**LOC103632122, Chloroplast stem-loop binding protein of 41 kDa a chloroplastic, Zea mays**

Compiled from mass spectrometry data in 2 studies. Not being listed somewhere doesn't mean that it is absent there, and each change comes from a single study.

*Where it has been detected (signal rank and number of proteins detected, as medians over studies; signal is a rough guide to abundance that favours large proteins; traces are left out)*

leaf [#91 of 1200 (1 study)]

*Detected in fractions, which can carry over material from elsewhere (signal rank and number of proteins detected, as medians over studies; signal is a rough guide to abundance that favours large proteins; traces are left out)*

leaf, depleted of abundant proteins [#470 of 2100 (1 study)]

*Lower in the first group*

RuBisCO-depleted leaf extracts of maize inbred B73 | drought (10 days) vs well-watered, in inbred B73 | 1.9x (n=3)